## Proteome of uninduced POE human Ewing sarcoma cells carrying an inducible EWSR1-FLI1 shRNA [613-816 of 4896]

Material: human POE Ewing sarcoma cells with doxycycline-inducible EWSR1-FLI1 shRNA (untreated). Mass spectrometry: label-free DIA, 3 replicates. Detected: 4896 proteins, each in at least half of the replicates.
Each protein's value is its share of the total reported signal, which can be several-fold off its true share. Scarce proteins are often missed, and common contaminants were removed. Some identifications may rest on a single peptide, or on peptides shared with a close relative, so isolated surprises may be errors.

Rank,Gene,Accession,Description,Share (ppm)
613,HNRNPUL1,Q9BUJ2,Heterogeneous nuclear ribonucleoprotein U-like protein 1,310
614,API5,Q9BZZ5,Apoptosis inhibitor 5,310
615,YBX3,P16989,Y-box-binding protein 3,310
616,RSL1D1,O76021,Ribosomal L1 domain-containing protein 1,310
617,TRA2B,P62995,Transformer-2 protein homolog beta,310
618,CDC37,Q16543,Hsp90 co-chaperone Cdc37,310
619,PSMC1,P62191,26S proteasome regulatory subunit 4,310
620,RDX,P35241,Radixin,310
621,CLIP2,Q9UDT6,CAP-Gly domain-containing linker protein 2,300
622,EIF3M,Q7L2H7,Eukaryotic translation initiation factor 3 subunit M,300
623,DDX39A,O00148,ATP-dependent RNA helicase DDX39A,300
624,IDH1,O75874,Isocitrate dehydrogenase [NADP] cytoplasmic,300
625,XPO5,Q9HAV4,Exportin-5,300
626,HNRNPAB,Q99729,Heterogeneous nuclear ribonucleoprotein A/B,300
627,SCRIB,Q14160,Protein scribble homolog,300
628,LETM1,O95202,Mitochondrial proton/calcium exchanger protein,300
629,MSH6,P52701,DNA mismatch repair protein Msh6,300
630,RPL38,P63173,Large ribosomal subunit protein eL38,300
631,NRDC,O43847,Nardilysin,300
632,MSH2,P43246,DNA mismatch repair protein Msh2,300
633,MYO1C,O00159,Unconventional myosin-Ic,300
634,RPLP2,P05387,Large ribosomal subunit protein P2,290
635,TRAM1,Q15629,Translocating chain-associated membrane protein 1,290
636,TARDBP,Q13148,TAR DNA-binding protein 43,290
637,ARHGAP17,Q68EM7,Rho GTPase-activating protein 17,290
638,FARSB,Q9NSD9,Phenylalanine--tRNA ligase beta subunit,290
639,PRRC2C,Q9Y520,Protein PRRC2C,290
640,SEC24C,P53992,Protein transport protein Sec24C,290
641,EIF3H,O15372,Eukaryotic translation initiation factor 3 subunit H,290
642,NNT,Q13423,"NAD(P) transhydrogenase, mitochondrial",290
643,PSMA4,P25789,Proteasome subunit alpha type-4,290
644,CDC42,P60953,Cell division control protein 42 homolog,290
645,MRPL16,Q9NX20,Large ribosomal subunit protein uL16m,290
646,UBA6,A0AVT1,Ubiquitin-like modifier-activating enzyme 6,290
647,ATXN2L,Q8WWM7,Ataxin-2-like protein,290
648,FAU,P62861,Ubiquitin-like FUBI-ribosomal protein eS30 fusion protein,290
649,GOT2,P00505,"Aspartate aminotransferase, mitochondrial",290
650,ACAT2,Q9BWD1,"Acetyl-CoA acetyltransferase, cytosolic",290
651,COX4I1,P13073,"Cytochrome c oxidase subunit 4 isoform 1, mitochondrial",280
652,SLC3A2,P08195,Amino acid transporter heavy chain SLC3A2,280
653,NDUFA12,Q9UI09,NADH dehydrogenase [ubiquinone] 1 alpha subcomplex subunit 12,280
654,RBM12,Q9NTZ6,RNA-binding protein 12,280
655,BAG6,P46379,Large proline-rich protein BAG6,280
656,KARS1,Q15046,Lysine--tRNA ligase,280
657,SEPTIN7,Q16181,Septin-7,280
658,PRDX5,P30044,"Peroxiredoxin-5, mitochondrial",280
659,NPLOC4,Q8TAT6,Nuclear protein localization protein 4 homolog,280
660,PRMT1,Q99873,Protein arginine N-methyltransferase 1,280
661,ERP44,Q9BS26,Endoplasmic reticulum resident protein 44,280
662,GBF1,Q92538,Golgi-specific brefeldin A-resistance guanine nucleotide exchange factor 1,280
663,FNBP1,Q96RU3,Formin-binding protein 1,280
664,ECHS1,P30084,"Enoyl-CoA hydratase, mitochondrial",280
665,MMS22L,Q6ZRQ5,Protein MMS22-like,280
666,NDUFS2,O75306,"NADH dehydrogenase [ubiquinone] iron-sulfur protein 2, mitochondrial",280
667,ALDH9A1,P49189,4-trimethylaminobutyraldehyde dehydrogenase,280
668,SAMD9,Q5K651,Sterile alpha motif domain-containing protein 9,280
669,PTPA,Q15257,Serine/threonine-protein phosphatase 2A activator,280
670,RBM8A,Q9Y5S9,RNA-binding protein 8A,280
671,RPS24,P62847,Small ribosomal subunit protein eS24,280
672,IGF2BP3,O00425,Insulin-like growth factor 2 mRNA-binding protein 3,270
673,PSMB4,P28070,Proteasome subunit beta type-4,270
674,SEPTIN2,Q15019,Septin-2,270
675,DDX47,Q9H0S4,Probable ATP-dependent RNA helicase DDX47,270
676,PTPN11,Q06124,Tyrosine-protein phosphatase non-receptor type 11,270
677,ATXN10,Q9UBB4,Ataxin-10,270
678,RAB14,P61106,Ras-related protein Rab-14,270
679,CYFIP1,Q7L576,Cytoplasmic FMR1-interacting protein 1,270
680,SRP72,O76094,Signal recognition particle subunit SRP72,270
681,FDPS,P14324,Farnesyl pyrophosphate synthase,270
682,EIF6,P56537,Eukaryotic translation initiation factor 6,270
683,DBR1,Q9UK59,Lariat debranching enzyme,270
684,AIMP1,Q12904,Aminoacyl tRNA synthase complex-interacting multifunctional protein 1,270
685,MT-CO2,P00403,Cytochrome c oxidase subunit 2,270
686,PSMB5,P28074,Proteasome subunit beta type-5,270
687,ATP6V1A,P38606,V-type proton ATPase catalytic subunit A,270
688,MYBBP1A,Q9BQG0,Myb-binding protein 1A,270
689,SNRPA1,P09661,U2 small nuclear ribonucleoprotein A',270
690,DDX23,Q9BUQ8,Probable ATP-dependent RNA helicase DDX23,270
691,TUBAL3,A6NHL2,Tubulin alpha chain-like 3,270
692,SNRPD1,P62314,Small nuclear ribonucleoprotein Sm D1,270
693,RBM14,Q96PK6,RNA-binding protein 14,270
694,RAB35,Q15286,Ras-related protein Rab-35,270
695,UBAP2L,Q14157,Ubiquitin-associated protein 2-like,260
696,BLMH,Q13867,Bleomycin hydrolase,260
697,RBM39,Q14498,RNA-binding protein 39,260
698,PAPSS1,O43252,Bifunctional 3'-phosphoadenosine 5'-phosphosulfate synthase 1,260
699,PLCB4,Q15147,"1-phosphatidylinositol 4,5-bisphosphate phosphodiesterase beta-4",260
700,GAPVD1,Q14C86,GTPase-activating protein and VPS9 domain-containing protein 1,260
701,TRIO,O75962,Triple functional domain protein,260
702,ATP5PO,P48047,"ATP synthase peripheral stalk subunit OSCP, mitochondrial",260
703,COL14A1,Q05707,Collagen alpha-1(XIV) chain,260
704,NSFL1C,Q9UNZ2,NSFL1 cofactor p47,260
705,G6PD,P11413,Glucose-6-phosphate 1-dehydrogenase,260
706,CNDP2,Q96KP4,Cytosolic non-specific dipeptidase,260
707,SYNE1,Q8NF91,Nesprin-1,260
708,STAT3,P40763,Signal transducer and activator of transcription 3,260
709,DIAPH1,O60610,Protein diaphanous homolog 1,260
710,UBE2I,P63279,SUMO-conjugating enzyme UBC9,260
711,SKP1,P63208,S-phase kinase-associated protein 1,260
712,SF1,Q15637,Splicing factor 1,260
713,PCM1,Q15154,Pericentriolar material 1 protein,260
714,ALDOC,P09972,Fructose-bisphosphate aldolase C,260
715,UTS2,O95399,Urotensin-2,260
716,NSUN2,Q08J23,RNA cytosine C(5)-methyltransferase NSUN2,260
717,GEMIN5,Q8TEQ6,Gem-associated protein 5,260
718,BSG,P35613,Basigin,260
719,LIMA1,Q9UHB6,LIM domain and actin-binding protein 1,260
720,DYNC2H1,Q8NCM8,Cytoplasmic dynein 2 heavy chain 1,260
721,TECR,Q9NZ01,Very-long-chain enoyl-CoA reductase,260
722,ESD,P10768,S-formylglutathione hydrolase,260
723,BCLAF1,Q9NYF8,Bcl-2-associated transcription factor 1,250
724,PTMS,P20962,Parathymosin,250
725,PDCD11,Q14690,Protein RRP5 homolog,250
726,RAB5C,P51148,Ras-related protein Rab-5C,250
727,STMN1,P16949,Stathmin,250
728,PSMD8,P48556,26S proteasome non-ATPase regulatory subunit 8,250
729,PRMT5,O14744,Protein arginine N-methyltransferase 5,250
730,TNC,P24821,Tenascin,250
731,IPO9,Q96P70,Importin-9,250
732,HNRNPH3,P31942,Heterogeneous nuclear ribonucleoprotein H3,250
733,ATL2,Q8NHH9,Atlastin-2,250
734,NUDT5,Q9UKK9,ADP-sugar pyrophosphatase,250
735,HARS1,P12081,"Histidine--tRNA ligase, cytoplasmic",250
736,PGAM5,Q96HS1,"Serine/threonine-protein phosphatase PGAM5, mitochondrial",250
737,MTREX,P42285,Exosome RNA helicase MTR4,250
738,CYRIB,Q9NUQ9,CYFIP-related Rac1 interactor B,250
739,ZYX,Q15942,Zyxin,250
740,NCKAP1,Q9Y2A7,Nck-associated protein 1,250
741,TTLL12,Q14166,Tubulin--tyrosine ligase-like protein 12,250
742,ACIN1,Q9UKV3,Apoptotic chromatin condensation inducer in the nucleus,250
743,CARS1,P49589,"Cysteine--tRNA ligase, cytoplasmic",250
744,SARS1,P49591,"Serine--tRNA ligase, cytoplasmic",250
745,HDAC2,Q92769,Histone deacetylase 2,240
746,BTF3L4,Q96K17,Transcription factor BTF3 homolog 4,240
747,LAP3,P28838,Cytosol aminopeptidase,240
748,HNRNPH2,P55795,Heterogeneous nuclear ribonucleoprotein H2,240
749,CHD4,Q14839,Chromodomain-helicase-DNA-binding protein 4,240
750,ACADVL,P49748,"Very long-chain specific acyl-CoA dehydrogenase, mitochondrial",240
751,CYRIA,Q9H0Q0,CYFIP-related Rac1 interactor A,240
752,U2SURP,O15042,U2 snRNP-associated SURP motif-containing protein,240
753,UMPS,P11172,Uridine 5'-monophosphate synthase,240
754,MRPL45,Q9BRJ2,Large ribosomal subunit protein mL45,240
755,SPTBN2,O15020,"Spectrin beta chain, non-erythrocytic 2",240
756,DDR2,Q16832,Discoidin domain-containing receptor 2,240
757,RPL34,P49207,Large ribosomal subunit protein eL34,240
758,MAN2C1,Q9NTJ4,Alpha-mannosidase 2C1,240
759,UHRF1,Q96T88,E3 ubiquitin-protein ligase UHRF1,240
760,DPYSL4,O14531,Dihydropyrimidinase-related protein 4,240
761,KATNAL2,Q8IYT4,Katanin p60 ATPase-containing subunit A-like 2,240
762,PAFAH1B2,P68402,Platelet-activating factor acetylhydrolase IB subunit alpha2,240
763,PFKL,P17858,"ATP-dependent 6-phosphofructokinase, liver type",240
764,AKAP9,Q99996,A-kinase anchor protein 9,240
765,ADAR,P55265,Double-stranded RNA-specific adenosine deaminase,230
766,HECTD1,Q9ULT8,E3 ubiquitin-protein ligase HECTD1,230
767,RNPEP,Q9H4A4,Aminopeptidase B,230
768,SRP14,P37108,Signal recognition particle 14 kDa protein,230
769,SSR1,P43307,Translocon-associated protein subunit alpha,230
770,SMC2,O95347,Structural maintenance of chromosomes protein 2,230
771,LRRC47,Q8N1G4,Leucine-rich repeat-containing protein 47,230
772,ELP1,O95163,Elongator complex protein 1,230
773,DDX3X,O00571,ATP-dependent RNA helicase DDX3X,230
774,H3-3A,P84243,Histone H3.3,230
775,MTDH,Q86UE4,Protein LYRIC,230
776,NOP2,P46087,28S rRNA (cytosine(4447)-C(5))-methyltransferase,230
777,NUP155,O75694,Nuclear pore complex protein Nup155,230
778,CALD1,Q05682,Caldesmon,230
779,DPP3,Q9NY33,Dipeptidyl peptidase 3,230
780,SEC13,P55735,Protein SEC13 homolog,230
781,GSPT1,P15170,Eukaryotic peptide chain release factor GTP-binding subunit ERF3A,230
782,TRAPPC12,Q8WVT3,Trafficking protein particle complex subunit 12,230
783,SACS,Q9NZJ4,Sacsin,230
784,NANS,Q9NR45,N-acetylneuraminate-9-phosphate synthase,230
785,FBL,P22087,rRNA 2'-O-methyltransferase fibrillarin,230
786,INTS15,Q96N11,Integrator complex subunit 15,230
787,SF3A3,Q12874,Splicing factor 3A subunit 3,230
788,PGRMC1,O00264,Membrane-associated progesterone receptor component 1,230
789,PSMA7,O14818,Proteasome subunit alpha type-7,230
790,PDHB,P11177,"Pyruvate dehydrogenase E1 component subunit beta, mitochondrial",230
791,UFD1,Q92890,Ubiquitin recognition factor in ER-associated degradation protein 1,230
792,NOP58,Q9Y2X3,Nucleolar protein 58,230
793,NOP56,O00567,Nucleolar protein 56,230
794,NMT1,P30419,Glycylpeptide N-tetradecanoyltransferase 1,220
795,RCN3,Q96D15,Reticulocalbin-3,220
796,TSN,Q15631,Translin,220
797,PSME1,Q06323,Proteasome activator complex subunit 1,220
798,ARPC4,P59998,Actin-related protein 2/3 complex subunit 4,220
799,ISYNA1,Q9NPH2,Inositol-3-phosphate synthase 1,220
800,NCAPD2,Q15021,Condensin complex subunit 1,220
801,MAT2B,Q9NZL9,Methionine adenosyltransferase 2 subunit beta,220
802,CPT1A,P50416,"Carnitine O-palmitoyltransferase 1, liver isoform",220
803,COPE,O14579,Coatomer subunit epsilon,220
804,GPS1,Q13098,COP9 signalosome complex subunit 1,220
805,SEC23B,Q15437,Protein transport protein Sec23B,220
806,LUC7L2,Q9Y383,Putative RNA-binding protein Luc7-like 2,220
807,LMAN2,Q12907,Vesicular integral-membrane protein VIP36,220
808,IARS2,Q9NSE4,"Isoleucine--tRNA ligase, mitochondrial",220
809,RPRD2,Q5VT52,Regulation of nuclear pre-mRNA domain-containing protein 2,220
810,PTK7,Q13308,Inactive tyrosine-protein kinase 7,220
811,RRP12,Q5JTH9,RRP12-like protein,220
812,GPATCH4,Q5T3I0,G patch domain-containing protein 4,220
813,TWF1,Q12792,Twinfilin-1,220
814,PSMB2,P49721,Proteasome subunit beta type-2,220
815,NLE1,Q9NVX2,Notchless protein homolog 1,220
816,ACAA2,P42765,"3-ketoacyl-CoA thiolase, mitochondrial",220